GLYMA_10G211400 – Chorismate synthase in Glycine max [I1LD16]

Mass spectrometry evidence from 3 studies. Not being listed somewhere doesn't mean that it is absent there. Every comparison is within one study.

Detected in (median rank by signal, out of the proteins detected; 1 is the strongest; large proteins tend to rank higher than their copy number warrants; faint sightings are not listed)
- tofu — rank 780 of 1300 (1 study)
- leaf — rank 2000 of 7200 (1 study)
- root — rank 3000 of 5500 (1 study)